Mus musculus Grk2 Beta-adrenergic receptor kinase 1 [Q99MK8]

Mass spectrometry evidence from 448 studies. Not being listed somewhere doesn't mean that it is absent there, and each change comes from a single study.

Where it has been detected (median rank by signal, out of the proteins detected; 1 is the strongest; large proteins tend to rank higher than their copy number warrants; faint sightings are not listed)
• lung adenocarcinoma cells  #470 of 5500 (1 study)
• MutuDC cells  #610 of 6400 (1 study)
• activated splenocytes  #540 of 5000 (1 study)
• bone marrow pro/pre-B cells  #500 of 4200 (1 study)
• bone marrow neutrophils  #540 of 3700 (4 studies, 310 to 810)
• AML cells  #680 of 5600 (1 study)
• induced regulatory T cells  #590 of 3800 (1 study)
• activated CD4+ T cells  #680 of 4600 (2 studies, 510 to 850)
• naive CD4+ T cells  #590 of 3500 (4 studies, 260 to 960)
• cytotoxic T cells  #820 of 6600 (5 studies, 630 to 890)
• Th2 cells  #880 of 7200 (2 studies, 850 to 920)
• blood myeloid cells  #810 of 6000 (1 study)
• lung neutrophils  #680 of 4000 (2 studies, 600 to 750)
• spleen B cells  #820 of 5900 (2 studies, 720 to 930)
• midbrain  #790 of 5100 (1 study)
• preosteoclasts  #840 of 5600 (1 study)
• thalamus  #1100 of 8800 (1 study)
• T cells  #890 of 6100 (3 studies, 870 to 980)
• bone marrow inflammatory monocytes  #960 of 6700 (1 study)
• activated B cells  #1000 of 7800 (2 studies, 1000 to 1100)
• Hoxb8-derived neutrophils  #750 of 3900 (1 study)
• bone marrow monocytes  #790 of 4100 (1 study)
• immortalized macrophages  #880 of 4900 (1 study)
• T-cell blasts  #810 of 4100 (1 study)
• mast cells  #1100 of 6600 (1 study)
• Hepa 1-6 cells  #1200 of 7800 (1 study)
• naive CD8+ T cells  #910 of 4700 (2 studies, 650 to 1200)
• CD8+ T cells  #1100 of 6500 (15 studies, middle half 850 to 1500)
• pre-B cells  #730 of 3000 (2 studies, 660 to 800)
• lymph node T cells  #1100 of 7000 (1 study)
• hippocampal neurons  #1200 of 7300 (2 studies, 730 to 1600)
• blood progenitor cells  #1300 of 8300 (1 study)
• cortical neurons (Mus musculus with West Nile virus)  #980 of 4800 (1 study)
• thymus  #1200 of 7800 (3 studies, 770 to 1500)
• spleen T cells  #820 of 3300 (1 study)
• spinal cord macrophages  #1300 of 8400 (1 study)
• B cells  #1100 of 6000 (3 studies, 720 to 1700)
• CD4+ T cells  #1200 of 6600 (8 studies, middle half 940 to 1300)
• bone marrow  #1000 of 4400 (4 studies, 800 to 1500)
• spleen  #1300 of 6600 (11 studies, middle half 1100 to 1500)
• nucleus accumbens  #1200 of 5400 (1 study)
• cortex  #1100 of 4200 (3 studies, 610 to 1400)
• prefrontal cortex  #1300 of 5600 (4 studies, 760 to 1700)
• forearm bone  #1400 of 6400 (1 study)
• primary neurons  #1700 of 9200 (1 study)
• natural killer cells  #1200 of 4600 (2 studies, 1100 to 1300)
• pelvis  #1400 of 6100 (1 study)
• Th17 cells  #1200 of 4600 (2 studies, 690 to 1700)
• activated T cells  #860 of 2300 (1 study)
• dentate gyrus  #1100 of 3800 (2 studies)
• hypothalamus  #1400 of 6000 (7 studies, 1000 to 2000)
• alveolar macrophages  #1200 of 4000 (1 study)
• blood basophils  #1100 of 3700 (1 study)
• cortical neurons  #1300 of 5200 (8 studies, middle half 1100 to 2400)
• glomeruli  #1800 of 9700 (1 study)
• peritoneal exudate cells  #1300 of 4700 (1 study)
• fetal liver HSPCs  #1200 of 3800 (1 study)
• splenic red pulp macrophages  #1500 of 6400 (1 study)
• J774A.1 cells  #1500 of 5900 (1 study)
• lineage-negative bone marrow cells  #1200 of 4000 (1 study)
• forebrain excitatory neurons  #1300 of 4700 (1 study)
• peritoneal mast cells  #1300 of 4700 (1 study)
• γδT17 cells  #1500 of 6100 (1 study)
• femur  #1500 of 6200 (1 study)
• bone marrow-derived macrophages  #1500 of 5600 (10 studies, middle half 1400 to 1500)
• hippocampus  #1300 of 4400 (38 studies, middle half 1100 to 1600)
• hippocampal CA pyramidal cell layer  #1200 of 3800 (1 study)
• brain  #1500 of 5300 (39 studies, middle half 1100 to 1700)
• calvaria  #1400 of 4600 (1 study)
• marginal zone B cells  #1400 of 4900 (1 study)
• splenic marginal zone B cells  #1400 of 4900 (1 study)
• Hoxb8 progenitor cells  #1500 of 4800 (1 study)
• leukemia stem cells  #1700 of 6100 (2 studies, 500 to 2800)
• cerebral cortex  #1500 of 5000 (13 studies, middle half 1300 to 1700)
• frontal cortex  #1600 of 5400 (2 studies, 1200 to 2000)
• immortalized bone marrow-derived macrophages  #1400 of 4400 (5 studies, 1100 to 2700)
• splenic CD4+ T cells  #960 of 1700 (1 study)
• RAW264.7 cells  #1700 of 5300 (3 studies, 1400 to 2000)
• cultured hippocampal neurons  #1600 of 4400 (1 study)
• hippocampal slice culture  #990 of 1800 (1 study)
• Hoxb8-derived macrophages  #1700 of 5100 (2 studies, 1100 to 2300)
• cultured microglia  #2000 of 7000 (1 study)
• corpus callosum  #1700 of 5100 (2 studies, 1600 to 1800)
• peritoneal macrophages  #2000 of 6800 (1 study)
• embryo head  #2100 of 7400 (1 study)
• dentate gyrus granule cell layer  #1500 of 3700 (1 study)
• reticulocytes  #1200 of 2500 (1 study)
• dorsal root ganglion  #2200 of 7900 (3 studies, 1600 to 2200)
• skeletal muscle  #2000 of 6600 (2 studies, 450 to 3600)
• spinal cord  #1500 of 3500 (3 studies, 1400 to 1900)
• Purkinje cells  #1300 of 2600 (1 study)
• olfactory bulb  #1600 of 3600 (3 studies, 1400 to 2500)
• bone marrow-derived dendritic cells  #1500 of 3200 (1 study)
• hematopoietic progenitor cells  #2100 of 6600 (1 study)
• macrophages  #2000 of 5500 (2 studies, 1400 to 2600)
• muscle stem cells  #2200 of 6900 (1 study)
• monocytic MDSCs  #1200 of 1900 (1 study)
• BMA3.1A7 cells  #2000 of 5500 (1 study)
• brainstem  #2000 of 5000 (2 studies, 1900 to 2000)
• microglia  #2200 of 6100 (8 studies, middle half 1500 to 2700)
• forebrain  #2400 of 7600 (1 study)
• NIH-3T3 cells  #2300 of 6800 (3 studies, 1300 to 3000)
• Hoxb8-FL cells  #1500 of 2600 (1 study)
• cortico-hippocampal neurons  #1800 of 3800 (1 study)
• ventral tegmental area  #1600 of 3200 (1 study)
• Paneth cells  #1900 of 4600 (1 study)
• gonadal adipose tissue  #2300 of 6400 (1 study)
• Paneth cells (Mus musculus with Salmonella enterica)  #2000 of 4600 (1 study)
• dorsal root ganglion macrophages  #1300 of 1900 (1 study)
• anterior presomitic mesoderm  #2500 of 7500 (1 study)
• Ba/F3 cells  #2100 of 5300 (2 studies, 1600 to 2700)
• neuroblastoma tumor  #2700 of 8200 (2 studies, 2600 to 2800)
• neocortex  #2100 of 5100 (1 study)
• preMegE bone marrow progenitors  #1900 of 4200 (1 study)
• synovial fluid  #1300 of 2000 (1 study)
• bEnd.3 cells  #2200 of 5300 (2 studies, 1500 to 2900)
• cerebellum  #1800 of 3600 (11 studies, middle half 1100 to 1800)
• somites  #2600 of 7500 (1 study)
• colon  #2400 of 6100 (6 studies, 1400 to 3200)
• aorta  #2100 of 4600 (2 studies, 900 to 3300)
• posterior presomitic mesoderm  #2700 of 7400 (1 study)
• embryonic cerebral cortex  #2400 of 6200 (2 studies, 2300 to 2600)
• mixed forebrain culture  #1800 of 3300 (1 study)
• liver sinusoidal endothelial cells  #2600 of 6500 (1 study)
• striatum  #2400 of 5700 (7 studies, 860 to 2800)
• large intestine  #2700 of 7300 (1 study)
• muscle  #1900 of 3500 (1 study)
• medial prefrontal cortex  #1600 of 2400 (1 study)
• lung  #2700 of 6600 (11 studies, middle half 2300 to 3200)
• liver endothelial cells  #2100 of 4100 (1 study)
• spermatocytes  #2800 of 7000 (1 study)
• pericytes  #2400 of 5000 (1 study)
• lung tumor  #2500 of 5500 (1 study)
• saliva  #1800 of 2700 (1 study)
• colon epithelial cells  #2900 of 6800 (3 studies, 2300 to 3400)
• pancreatic islets  #2900 of 7200 (4 studies, 2100 to 4000)
• subcutaneous white adipose tissue  #2700 of 6100 (3 studies, 2500 to 3600)
• preCFU-E bone marrow progenitors  #2300 of 4400 (1 study)
• thoracic aorta  #3100 of 7900 (1 study)
• peripheral nerve  #1900 of 2900 (1 study)
• inhibitory forebrain neurons  #2200 of 3800 (1 study)
• ileum  #2800 of 6100 (1 study)
• embryonic fibroblasts  #2900 of 6600 (16 studies, middle half 2400 to 3200)
• IMG microglial cells  #3100 of 7700 (2 studies, 2800 to 3500)
• gonadal white adipocytes  #3100 of 7600 (1 study)
• colon (Mus musculus with Citrobacter rodentium)  #2500 of 4700 (1 study)
• head  #2700 of 5800 (1 study)
• fibroblasts  #2900 of 6400 (2 studies, 2500 to 3300)
• podocytes  #3200 of 7400 (1 study)
• embryo  #2800 of 5700 (1 study)
• osteoclasts  #2200 of 3400 (1 study)
• sciatic nerve  #3100 of 6700 (4 studies, 1900 to 3200)
• stomach  #3400 of 7700 (3 studies, 2200 to 3600)
• spermatogonia  #3000 of 5900 (2 studies, 2900 to 3000)
• retina  #3200 of 6700 (4 studies, 2000 to 3800)
• paw skin  #3200 of 6900 (2 studies, 3000 to 3400)
• BV-2 cells  #3100 of 6200 (3 studies, 2300 to 3700)
• small intestine  #3000 of 6000 (2 studies, 2900 to 3200)
• spinal cord stem cell cultures  #3500 of 7700 (1 study)
• proximal colon  #3100 of 5900 (1 study)
• kidney glomerulus  #3700 of 8800 (1 study)
• embryonic stem cells  #3100 of 5700 (15 studies, middle half 2800 to 3400)
• lung fibroblasts  #3400 of 7100 (1 study)
• gastruloids  #2900 of 5000 (1 study)
• B16-F10 cells  #3500 of 7400 (1 study)
• sublingual gland  #2600 of 3900 (1 study)
• visceral adipose tissue  #3900 of 8700 (1 study)
• subcutaneous adipose tissue  #3300 of 6200 (2 studies, 2400 to 4100)
• C2C12 cells  #3200 of 6100 (2 studies, 3200 to 3300)
• glomerular endothelial cells  #2600 of 4000 (1 study)
• circle of Willis  #2700 of 4000 (1 study)
• distal colon  #3300 of 6000 (1 study)
• small cell lung cancer cells  #3200 of 5700 (1 study)
• liver  #3500 of 6900 (16 studies, middle half 3100 to 4000)
• tenocytes  #3400 of 6200 (1 study)
• submandibular gland  #2700 of 3900 (1 study)
• pancreatic epithelial cells  #3200 of 5400 (1 study)
• intestinal crypts  #2800 of 4100 (1 study)
• intestine  #3800 of 7600 (3 studies, 2900 to 4500)
• E0771 cells  #3400 of 6000 (1 study)
• B16 cells  #3300 of 5600 (1 study)
• brown adipose tissue  #3500 of 6100 (3 studies, 2900 to 4200)
• pancreatic cancer cells  #3800 of 7100 (1 study)
• pancreatic cancer organoids  #3200 of 5100 (1 study)
• pancreas  #4100 of 7900 (1 study)
• epididymal white adipose tissue  #3600 of 6200 (3 studies, 3200 to 3900)
• pluripotent stem cells  #3900 of 7000 (1 study)
• iKras PDAC cells  #3300 of 5100 (1 study)
• retinal progenitor cells  #3200 of 4700 (1 study)
• cancer-associated fibroblasts  #3500 of 5500 (1 study)
• heart  #3600 of 5900 (6 studies, 2100 to 4100)
• heart left ventricle  #3400 of 5100 (2 studies, 3300 to 3500)
• CGR8 cells  #3700 of 6000 (1 study)
• primary myoblasts  #3800 of 6000 (1 study)
• mIMCD3 cells  #3700 of 5400 (1 study)
• brain endothelial cells  #4200 of 7200 (1 study)
• kidney  #4000 of 6700 (6 studies, 1200 to 4400)
• LM3 cells  #3800 of 5800 (1 study)
• ovary  #4400 of 6900 (2 studies, 3700 to 5100)
• adipose tissue  #4300 of 6500 (1 study)
• intestinal epithelial cells  #4600 of 7300 (1 study)
• MIN6 cells  #5100 of 8300 (1 study)
• round spermatids  #4900 of 7000 (1 study)
• hepatoma cells  #5500 of 8600 (1 study)
• testis  #5600 of 8400 (3 studies, 3500 to 7000)

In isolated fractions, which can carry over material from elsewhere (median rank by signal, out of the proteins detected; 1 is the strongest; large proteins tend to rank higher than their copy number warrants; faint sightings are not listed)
• hippocampus, P2 membrane fraction  #180 of 2900 (1 study)
• bone marrow, cytoplasm  #680 of 7300 (1 study)
• bone marrow neutrophils, neutrophil extracellular traps  #640 of 4600 (1 study)
• cerebral cortex, synaptoneurosomes  #890 of 8600 (1 study)
• stem cells, chromatin  #670 of 4300 (1 study)
• cytotoxic T cells, extracellular vesicles  #400 of 1500 (1 study)
• hippocampus, cytosol  #1100 of 7800 (1 study)
• cerebral cortex, cytosol  #1100 of 8200 (1 study)
• T-cell blasts, T-cell immunological synaptosomes  #730 of 3300 (1 study)
• bone marrow neutrophils, neutrophil extracellular traps (Mus musculus with SFTS virus)  #840 of 4200 (1 study)
• brain, membranes  #850 of 3900 (3 studies, 840 to 1100)
• cortical neuron neurites, neurites  #960 of 4500 (1 study)
• bone marrow, membranes  #1400 of 8500 (1 study)
• brain endothelial cells, extracellular vesicles  #1100 of 4900 (1 study)
• T-cell blasts, exosomes  #1000 of 3500 (1 study)
• hippocampus, synaptosomes  #1300 of 5600 (2 studies, 580 to 2000)
• cerebral cortex, synaptosomes  #1700 of 8100 (1 study)
• cortical neuron soma, soma  #1600 of 5800 (1 study)

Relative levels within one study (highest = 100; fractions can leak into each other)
• thymus 100, spleen 89, lung 14
• cultured microglia 100, BV-2 cells 74, microglia 43
• brain 100, kidney 31, liver 30
• bone marrow 100, brain 95, spleen 82, small intestine 41, down to kidney 16
• dorsal spinal cord 100, dorsal root ganglion 94, sciatic nerve 54, paw skin 46
• fractions of neural stem cells: cytosol 100, whole 98, nucleus 23
• fractions of 4T1 cells: large extracellular vesicles 100, small extracellular vesicles 100, blebbisomes 99, motile vesicles 50, down to 2800 g pellet 27

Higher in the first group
• mouse oocytes and preimplantation embryos; 8-cell embryo vs 4-cell embryo: 3.2-fold (n=3)
• splenic CD23+ B cells from mice, purified and stimulated in vitro; TLR9 ligand added vs none, in wild-type B cells stimulated with anti-IgM and anti-CD40: 1.4-fold (n=4)
• splenic CD23+ B cells from mice, purified and stimulated in vitro; TLR9 ligand added vs none, in Rock1 knockout B cells stimulated with anti-IgM and anti-CD40: 1.5-fold (n=4)
• mouse embryonic fibroblasts and early iPSC colonies during reprogramming with Yamanaka factors; day 3 vs day 0 of reprogramming, CYLD-deficient: 2.3-fold (n=3)
• epididymal visceral white adipose tissue of mice; 8 weeks high-fat diet vs 8 weeks regular chow: quantified only in HFD 8 wk (n=5)
• epididymal visceral white adipose tissue of mice; 4 weeks high-fat diet then 4 weeks chow vs 8 weeks regular chow: quantified only in HFD then chow (n=5)
• neutrophils differentiated from mouse Hoxb8 cells for 4 days vs mouse Hoxb8 cell-derived progenitors, before differentiation; day 4 neutrophils vs day 0 progenitors, control cells: 2.7-fold (n=3)
• liver of male C57BL/6 mice; CCl4 vs olive oil control: 1.4-fold (n=3)
• liver of mice; advanced NASH (fibrotic) vs normal: 2.4-fold (n=8)
• quiescent primary lung fibroblasts from mice, grown to confluence in culture; 32 °C vs 37 °C, both in 350 mOsm/l medium: 1.3-fold (n=2)
• neocortex lysate of CD-1 mice; E15.5 vs E14: 1.6-fold (n=3)
• right ventricle of mice; Pkp2 conditional knockout vs control: 1.3-fold (n=5)
• back skin of adult mice; imiquimod with vehicle gel vs vehicle gel only: 1.5-fold (n=6)
• spleen of C57BL/6J mice; 4 weeks vs 1 week of age: 2-fold (n=10)
• flow-sorted splenic CD4+ T cells from Plasmodium chabaudi-infected mice at day 6 of infection; activated (CD11a-positive) vs control (CD11a-negative) CD4+ T cells, in P2rx7 knockout mice: 1.5-fold (n=3)
• striatum of mice; R6/2 vs non-carrier, both with astrocyte-targeted ZFP: 2.3-fold (n=3)

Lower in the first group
• primary B cells from mouse lymph nodes, activated in culture; LPS + IL-4 stimulation vs naive: 1.8-fold (n=3)
• primary B cells from mouse lymph nodes; activated vs naive: 2.6-fold (n=3)
• CD19+ B cells sorted from lymph nodes of adult C57BL/6 mice; LPS and IL-4 (24 h) vs naive: 1.7-fold (n=3)
• B cells purified from lymph nodes of adult C57BL/6 mice; anti-CD40 + IL-4 (40 h) vs naive: 2.2-fold (n=3)
• B cells purified from lymph nodes of adult C57BL/6 mice; anti-IgM (40 h) vs naive: 1.9-fold (n=3)
• B cells purified from lymph nodes of adult C57BL/6 mice; anti-IgM + anti-CD40 (40 h) vs naive: 2.1-fold (n=3)
• B cells purified from lymph nodes of adult C57BL/6 mice; anti-IgM + anti-CD40 + IL-4 (40 h) vs naive: 3.1-fold (n=3)
• B cells purified from lymph nodes of adult C57BL/6 mice; anti-IgM + IL-4 (40 h) vs naive: 3.3-fold (n=3)
• primary CD4+ T cells from mice transduced with an empty vector; CD3/CD28 activation for 24 h vs non-stimulated, empty vector: 1.7-fold (n=4)
• primary CD4+ T cells from mice transduced with an empty vector; CD3/CD28 activation for 48 h vs non-stimulated, empty vector: 1.6-fold (n=4)
• CD8+ T cells from wild-type mice; CD3/CD28 stimulation for 48 h vs not stimulated, Foxk1 knockout: 1.8-fold (n=4)
• mouse E14Tg2a embryonic stem cells; CHIR99021 only (PD0325901 withdrawn) for 1 day vs 2iL: 1.5-fold (n=3)
• mouse E14 embryonic stem cells cultured without feeders; hypoxia (2% O2, 48 h) vs normoxia (20% O2): 2-fold (n=2)
• inguinal white adipose tissue of adult male C57BL/6J mice; high-fat diet-induced obesity vs chow-fed control: 1.8-fold (n=5)
• kidney of adult mice; unilateral ureteral obstruction vs sham operation: quantified only in Sham (n=5)
• leukemia stem cell-enriched GFP+Kit+ bone marrow cells from mice transplanted with LSK cells transduced with an oncogene; AML1-ETO-driven vs MLL-AF9-driven leukemia: 1.7-fold (n=4)
• liver of C57BL/6J mice; 4 weeks vs 1 week of age: 1.9-fold (n=10)
• mouse embryonic fibroblast (MEF) cells; osmotic stress (sucrose 450 mosm/L, 24 h) vs control medium, both Bpgm knockdown: 2.1-fold (n=5)
• naive CD4+ T cells purified from spleens of mice; 24 h activation with anti-CD3/CD28 vs resting, young mice: 1.6-fold (n=3)
• sorted male germ cells from mouse testis; early diplotene vs late pachytene spermatocytes: 1.6-fold (n=3)

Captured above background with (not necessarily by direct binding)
• streptavidin pull-downs from mouse MuTuDC dendritic cells expressing TurboID-IRAP; biotin added vs no biotin, after yeast cell uptake: quantified only in with biotin (n=4)
• anti-HA lysosome immunoprecipitates from mouse Neuro-2a neuroblastoma cells; TMEM192-3xHA anti-HA LysoIP vs untagged background, cells without human APOE: 1700-fold (n=3)
• anti-HA lysosome immunoprecipitates from mouse Neuro-2a neuroblastoma cells; TMEM192-3xHA anti-HA LysoIP vs untagged background, cells expressing human APOE3: 5800-fold (n=3)
• anti-HA lysosome immunoprecipitates from mouse Neuro-2a neuroblastoma cells; TMEM192-3xHA anti-HA LysoIP vs untagged background, cells expressing human APOE4: 13000-fold (n=3)
• streptavidin pull-downs from plantar paw skin of adult mice fed biotin water; Advillin-Cre TurboID vs Cre-negative control, both given biotin water: quantified only in TurboID peripheral terminals (n=9)
• streptavidin pull-downs from somatosensory cortex of Tlx3-Cre mice (layer 5 IT neurons); PSD-targeted TurboID vs no TurboID: 3.2-fold (n=2)
• streptavidin pull-downs from somatosensory cortex of Sim1-Cre mice (layer 5 PT neurons); PSD-targeted TurboID vs no TurboID: 3.2-fold (n=2)
• streptavidin pull-downs of APEX2-biotinylated proteins from the substantia nigra pars compacta of adult mice with Anxa1-Cre-targeted dopamine neurons; Anxa1-Cre APEX2 pull-down vs Cre-negative control, Lrrk2 G2019S vehicle: 4.8-fold (n=3)

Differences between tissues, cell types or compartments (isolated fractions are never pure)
• extracellular vesicles from mouse 4T1 breast cancer cells; MoVes vs small EVs: 1.6-fold lower (n=3)
• extracellular vesicles from mouse 4T1 breast cancer cells; MoVes vs large EVs: 2-fold lower (n=3)
• Mus musculus; brain capillary fraction vs whole brain lysate: 4.4-fold lower (n=4)
• Mus musculus; isolated brain endothelial cells vs full brain tissue: 4.8-fold lower (n=4)
• Mus musculus; kidney vs brain: 3.3-fold lower (n=2)
• Mus musculus; liver vs brain: 3.3-fold lower (n=2)
• mouse neural stem cells; nucleus vs whole cell input: 4.4-fold lower (n=4)
• mouse neural stem cells; nucleus vs cytosol: 4.4-fold lower (n=4)
• Mus musculus; podocytes vs endothelial cells: 1.9-fold lower (n=5)

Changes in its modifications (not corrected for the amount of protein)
• S670 phosphorylation (Q99MK8): mouse 3T3-L1 adipocytes differentiated in culture; chronic insulin vs untreated, both insulin-stimulated: 1.6-fold lower (n=4)
• S670 phosphorylation (Q99MK8): mouse 3T3-L1 adipocytes differentiated in culture; dexamethasone vs untreated, both insulin-stimulated: 1.7-fold lower (n=4)
• S670 phosphorylation (Q99MK8): mouse 3T3-L1 adipocytes differentiated in culture; dexamethasone vs untreated, both unstimulated: 1.8-fold lower (n=4)
• S670 phosphorylation (Q99MK8): mouse mammary tumour cells with a conditional p38a (Mapk14) allele, SILAC-labelled cultures, phosphopeptide-enriched; p38a deletion (4-hydroxytamoxifen) vs ethanol vehicle: 1.9-fold higher (n=7)
• Y356 phosphotyrosine (Q99MK8): mouse NMuMG mammary epithelial cells stably expressing the indicated construct; Fgfr2 lacking exon 18 vs full-length Fgfr2: 2.4-fold higher (n=3)